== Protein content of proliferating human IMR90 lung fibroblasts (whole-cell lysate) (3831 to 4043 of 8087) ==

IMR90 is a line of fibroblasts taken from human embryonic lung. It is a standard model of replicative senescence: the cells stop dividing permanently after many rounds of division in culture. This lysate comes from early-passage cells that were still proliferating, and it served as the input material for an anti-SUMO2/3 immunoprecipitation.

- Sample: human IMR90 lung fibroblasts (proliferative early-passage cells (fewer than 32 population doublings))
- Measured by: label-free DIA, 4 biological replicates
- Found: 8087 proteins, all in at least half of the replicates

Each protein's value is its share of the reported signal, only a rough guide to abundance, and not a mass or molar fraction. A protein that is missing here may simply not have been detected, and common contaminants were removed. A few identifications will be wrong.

- PYCR3 Pyrroline-5-carboxylate reductase 3; 17 ppm
- IGFBP5 Insulin-like growth factor-binding protein 5; 17 ppm
- TGFBI Transforming growth factor-beta-induced protein ig-h3; 17 ppm
- MFF Mitochondrial fission factor; 17 ppm
- WNK4 Serine/threonine-protein kinase WNK4; 17 ppm
- TMEM201 Transmembrane protein 201; 17 ppm
- WDR6 tRNA (34-2'-O)-methyltransferase regulator WDR6; 17 ppm
- ZDHHC13 Palmitoyltransferase ZDHHC13; 17 ppm
- SLC29A1 Equilibrative nucleoside transporter 1; 17 ppm
- NOP16 Nucleolar protein 16; 17 ppm
- TRIM21 E3 ubiquitin-protein ligase TRIM21; 17 ppm
- MICALL1 MICAL-like protein 1; 17 ppm
- MTMR10 Myotubularin-related protein 10; 17 ppm
- MTSS2 Protein MTSS 2; 17 ppm
- MCU Calcium uniporter protein, mitochondrial; 17 ppm
- UBR1 E3 ubiquitin-protein ligase UBR1; 17 ppm
- ASF1A Histone chaperone ASF1A; 17 ppm
- ZMYM4 Zinc finger MYM-type protein 4; 17 ppm
- TPRKB EKC/KEOPS complex subunit TPRKB; 17 ppm
- ELP2 Elongator complex protein 2; 17 ppm
- QPRT Nicotinate-nucleotide pyrophosphorylase [carboxylating]; 17 ppm
- RBM6 RNA-binding protein 6; 17 ppm
- HOXA5 Homeobox protein Hox-A5; 17 ppm
- TMED3 Transmembrane emp24 domain-containing protein 3; 17 ppm
- TMCO3 Transmembrane and coiled-coil domain-containing protein 3; 17 ppm
- SCO2 Protein SCO2 homolog, mitochondrial; 17 ppm
- TRAPPC4 Trafficking protein particle complex subunit 4; 17 ppm
- DNM1 Dynamin-1; 17 ppm
- LAPTM4A Lysosomal-associated transmembrane protein 4A; 17 ppm
- TNFRSF10D Tumor necrosis factor receptor superfamily member 10D; 17 ppm
- YTHDF1 YTH domain-containing family protein 1; 17 ppm
- RAB27A Ras-related protein Rab-27A; 17 ppm
- CCDC43 Coiled-coil domain-containing protein 43; 17 ppm
- TP53RK EKC/KEOPS complex subunit TP53RK; 17 ppm
- POM121C Nuclear envelope pore membrane protein POM 121C; 17 ppm
- NMT2 Glycylpeptide N-tetradecanoyltransferase 2; 17 ppm
- YTHDC1 YTH domain-containing family protein; 17 ppm
- HK2 Hexokinase-2; 17 ppm
- HOXB6 Homeobox protein Hox-B6; 17 ppm
- CHSY1 Chondroitin sulfate synthase 1; 17 ppm
- VMA21 Vacuolar ATPase assembly integral membrane protein VMA21; 17 ppm
- AGRN Agrin; 17 ppm
- CALCOCO1 Calcium-binding and coiled-coil domain-containing protein 1; 17 ppm
- TXNL4A Thioredoxin-like protein 4A; 17 ppm
- PLSCR3 Phospholipid scramblase 3; 17 ppm
- EEF2K Eukaryotic elongation factor 2 kinase; 17 ppm
- COX7C Cytochrome c oxidase subunit 7C, mitochondrial; 17 ppm
- PTGS1 Prostaglandin G/H synthase 1; 17 ppm
- UBXN7 UBX domain-containing protein 7; 17 ppm
- HERPUD1 Homocysteine-responsive endoplasmic reticulum-resident ubiquitin-like domain member 1 protein; 17 ppm
- CDC27 Cell division cycle protein 27 homolog; 17 ppm
- WDR46 WD repeat-containing protein 46; 17 ppm
- ACTR1B Beta-centractin; 17 ppm
- ZNF185 Zinc finger protein 185; 17 ppm
- LCLAT1 Lysocardiolipin acyltransferase 1; 17 ppm
- RNF149 E3 ubiquitin-protein ligase RNF149; 17 ppm
- CCNK Cyclin-K; 17 ppm
- IQSEC1 IQ motif and SEC7 domain-containing protein 1; 17 ppm
- ARFIP2 Arfaptin-2; 17 ppm
- HOMER3 Homer protein homolog 3; 17 ppm
- ARAF Serine/threonine-protein kinase A-Raf; 17 ppm
- MBTPS1 Membrane-bound transcription factor site-1 protease; 17 ppm
- CDK7 Cyclin-dependent kinase 7; 17 ppm
- GAMT Guanidinoacetate N-methyltransferase; 17 ppm
- ARHGEF40 Rho guanine nucleotide exchange factor 40; 17 ppm
- ISCU Iron-sulfur cluster assembly enzyme ISCU; 17 ppm
- RETREG3 Reticulophagy regulator 3; 17 ppm
- NFS1 Cysteine desulfurase; 17 ppm
- ASH2L Set1/Ash2 histone methyltransferase complex subunit ASH2; 17 ppm
- RFT1 Man(5)GlcNAc(2)-PP-dolichol translocation protein RFT1; 17 ppm
- TXNRD2 Thioredoxin reductase 2, mitochondrial; 17 ppm
- DCAF8 DDB1- and CUL4-associated factor 8; 17 ppm
- SPG21 Maspardin; 17 ppm
- KIF3A Kinesin-like protein KIF3A; 17 ppm
- BIRC6 Dual E2 ubiquitin-conjugating enzyme/E3 ubiquitin-protein ligase BIRC6; 17 ppm
- GAK Cyclin-G-associated kinase; 16 ppm
- EMC4 ER membrane protein complex subunit 4; 16 ppm
- LRR1 Leucine-rich repeat protein 1; 16 ppm
- ATG4B Cysteine protease ATG4B; 16 ppm
- CHMP2B Charged multivesicular body protein 2b; 16 ppm
- GOLGA5 Golgin subfamily A member 5; 16 ppm
- EPB41L1 Band 4.1-like protein 1; 16 ppm
- TTC4 Tetratricopeptide repeat protein 4; 16 ppm
- UTP18 U3 small nucleolar RNA-associated protein 18 homolog; 16 ppm
- KIF3B Kinesin-like protein KIF3B; 16 ppm
- RUFY2 RUN and FYVE domain-containing protein 2; 16 ppm
- TIMP2 Metalloproteinase inhibitor 2; 16 ppm
- BCAP29 B-cell receptor-associated protein 29; 16 ppm
- RPRD1B Regulation of nuclear pre-mRNA domain-containing protein 1B; 16 ppm
- TTC27 Tetratricopeptide repeat protein 27; 16 ppm
- MRPS6 Small ribosomal subunit protein bS6m; 16 ppm
- MAN2B2 Epididymis-specific alpha-mannosidase; 16 ppm
- CAMK1 Calcium/calmodulin-dependent protein kinase type 1; 16 ppm
- GPR89A/GPR89B Golgi pH regulator A; 16 ppm
- FGF2 Fibroblast growth factor 2; 16 ppm
- STXBP5 Syntaxin-binding protein 5; 16 ppm
- SLC39A1 Zinc transporter ZIP1; 16 ppm
- MRPL48 Large ribosomal subunit protein mL48; 16 ppm
- FAM177A1 Protein FAM177A1; 16 ppm
- RABGEF1 Rab5 GDP/GTP exchange factor; 16 ppm
- TMEM9 Proton-transporting V-type ATPase complex assembly regulator TMEM9; 16 ppm
- PRPF39 Pre-mRNA-processing factor 39; 16 ppm
- NQO2 Ribosyldihydronicotinamide dehydrogenase [quinone]; 16 ppm
- ATG12 Ubiquitin-like protein ATG12; 16 ppm
- SMN1 Survival motor neuron protein; 16 ppm
- DHX16 Pre-mRNA-splicing factor ATP-dependent RNA helicase DHX16; 16 ppm
- SOS1 Son of sevenless homolog 1; 16 ppm
- PPHLN1 Periphilin-1; 16 ppm
- ACY1 Aminoacylase-1; 16 ppm
- AVL9 Late secretory pathway protein AVL9 homolog; 16 ppm
- COL4A2 Collagen alpha-2(IV) chain; 16 ppm
- NCAPD3 Condensin-2 complex subunit D3; 16 ppm
- STRN4 Striatin-4; 16 ppm
- KGD4 Alpha-ketoglutarate dehydrogenase component 4; 16 ppm
- PIGU GPI-anchor transamidase component PIGU; 16 ppm
- FOXK2 Forkhead box protein K2; 16 ppm
- B4GALT7 Beta-1,4-galactosyltransferase 7; 16 ppm
- COMMD10 COMM domain-containing protein 10; 16 ppm
- KEAP1 Kelch-like ECH-associated protein 1; 16 ppm
- CPA4 Carboxypeptidase A4; 16 ppm
- SLC25A20 Mitochondrial carnitine/acylcarnitine carrier protein; 16 ppm
- AS3MT Arsenite methyltransferase; 16 ppm
- SPATS2 Spermatogenesis-associated serine-rich protein 2; 16 ppm
- BIRC2 Baculoviral IAP repeat-containing protein 2; 16 ppm
- DNAJC2 DnaJ homolog subfamily C member 2; 16 ppm
- HDHD5 Haloacid dehalogenase-like hydrolase domain-containing 5; 16 ppm
- RABL3 Rab-like protein 3; 16 ppm
- GLIPR2 Golgi-associated plant pathogenesis-related protein 1; 16 ppm
- PRKG1 cGMP-dependent protein kinase 1; 16 ppm
- UBE2G1 Ubiquitin-conjugating enzyme E2 G1; 16 ppm
- GM2A Ganglioside GM2 activator; 16 ppm
- NAT14 Probable N-acetyltransferase 14; 16 ppm
- CHMP7 Charged multivesicular body protein 7; 16 ppm
- CNOT7 CCR4-NOT transcription complex subunit 7; 16 ppm
- LHFPL6 LHFPL tetraspan subfamily member 6 protein; 16 ppm
- PPWD1 Peptidylprolyl isomerase domain and WD repeat-containing protein 1; 16 ppm
- AMPH Amphiphysin; 16 ppm
- IGFBP4 Insulin-like growth factor-binding protein 4; 16 ppm
- ALDH6A1 Methylmalonate-semialdehyde/malonate-semialdehyde dehydrogenase [acylating], mitochondrial; 16 ppm
- GINS4 DNA replication complex GINS protein SLD5; 16 ppm
- DIP2C Disco-interacting protein 2 homolog C; 16 ppm
- MTX1 Metaxin-1; 16 ppm
- GSDMD Gasdermin-D; 16 ppm
- TMEM65 Transmembrane protein 65; 16 ppm
- PANK4 4'-phosphopantetheine phosphatase; 16 ppm
- FAM91A1 Protein FAM91A1; 16 ppm
- ORMDL2 ORM1-like protein 2; 16 ppm
- SPR Sepiapterin reductase; 16 ppm
- HGH1 Protein HGH1 homolog; 16 ppm
- NEK1 Serine/threonine-protein kinase Nek1; 16 ppm
- SNX15 Sorting nexin-15; 16 ppm
- AATF Protein AATF; 16 ppm
- COL5A2 Collagen alpha-2(V) chain; 16 ppm
- TASOR Protein TASOR; 16 ppm
- ANAPC2 Anaphase-promoting complex subunit 2; 16 ppm
- MRPL27 Large ribosomal subunit protein bL27m; 16 ppm
- ARL2BP ADP-ribosylation factor-like protein 2-binding protein; 16 ppm
- TCEAL3 Transcription elongation factor A protein-like 3; 16 ppm
- SDHD Succinate dehydrogenase [ubiquinone] cytochrome b small subunit, mitochondrial; 16 ppm
- MOSPD2 Motile sperm domain-containing protein 2; 16 ppm
- SEPTIN8 Septin-8; 16 ppm
- ZDHHC9 Palmitoyltransferase ZDHHC9; 16 ppm
- GSTA4 Glutathione S-transferase A4; 16 ppm
- SYNE3 Nesprin-3; 16 ppm
- ROBO1 Roundabout homolog 1; 16 ppm
- VPS39 Vam6/Vps39-like protein; 16 ppm
- ATG16L1 Autophagy-related protein 16-1; 16 ppm
- MPHOSPH10 U3 small nucleolar ribonucleoprotein protein MPP10; 16 ppm
- EDC3 Enhancer of mRNA-decapping protein 3; 16 ppm
- ANXA3 Annexin A3; 16 ppm
- SLC20A1 Sodium-dependent phosphate transporter 1; 16 ppm
- RBFA Putative ribosome-binding factor A, mitochondrial; 16 ppm
- NUDT1 Oxidized purine nucleoside triphosphate hydrolase; 16 ppm
- IKBKB Inhibitor of nuclear factor kappa-B kinase subunit beta; 16 ppm
- CTSZ Cathepsin Z; 16 ppm
- TXN2 Thioredoxin, mitochondrial; 15 ppm
- CLU Clusterin; 15 ppm
- FAM20B Glycosaminoglycan xylosylkinase; 15 ppm
- RABL2B Rab-like protein 2B; 15 ppm
- CASC3 Protein CASC3; 15 ppm
- CMTM6 CKLF-like MARVEL transmembrane domain-containing protein 6; 15 ppm
- EIF4E2 Eukaryotic translation initiation factor 4E type 2; 15 ppm
- ANO6 Anoctamin-6; 15 ppm
- PTS 6-pyruvoyl tetrahydrobiopterin synthase; 15 ppm
- KIDINS220 Kinase D-interacting substrate of 220 kDa; 15 ppm
- PTPN2 Tyrosine-protein phosphatase non-receptor type 2; 15 ppm
- MVB12A Multivesicular body subunit 12A; 15 ppm
- TMEM115 Transmembrane protein 115; 15 ppm
- CSNK1G3 Casein kinase I isoform gamma-3; 15 ppm
- HTT Huntingtin; 15 ppm
- APBA2 Amyloid-beta A4 precursor protein-binding family A member 2; 15 ppm, detected in 3 of 4
- PNKP Bifunctional polynucleotide phosphatase/kinase; 15 ppm
- NDUFAF4 NADH dehydrogenase [ubiquinone] 1 alpha subcomplex assembly factor 4; 15 ppm
- AGTRAP Type-1 angiotensin II receptor-associated protein; 15 ppm
- ARMCX2 Armadillo repeat-containing X-linked protein 2; 15 ppm
- PLXNA1 Plexin-A1; 15 ppm
- PAFAH2 Platelet-activating factor acetylhydrolase 2, cytoplasmic; 15 ppm
- PEAK1 Inactive tyrosine-protein kinase PEAK1; 15 ppm
- HINT2 Adenosine 5'-monophosphoramidase HINT2; 15 ppm
- TLK2 Serine/threonine-protein kinase tousled-like 2; 15 ppm
- CELF2 CUGBP Elav-like family member 2; 15 ppm
- DHPS Deoxyhypusine synthase; 15 ppm
- BCAT2 Branched-chain-amino-acid aminotransferase, mitochondrial; 15 ppm
- FMR1 Fragile X messenger ribonucleoprotein 1; 15 ppm
- UTP6 U3 small nucleolar RNA-associated protein 6 homolog; 15 ppm
- PALS2 Protein PALS2; 15 ppm
- NFKB2 Nuclear factor NF-kappa-B p100 subunit; 15 ppm
- MRPL33 Large ribosomal subunit protein bL33m; 15 ppm
- NDUFB7 NADH dehydrogenase [ubiquinone] 1 beta subcomplex subunit 7; 15 ppm
- AHCYL2 Adenosylhomocysteinase 3; 15 ppm
- NUP35 Nucleoporin NUP35; 15 ppm
- NOP53 Ribosome biogenesis protein NOP53; 15 ppm
- FADD FAS-associated death domain protein; 15 ppm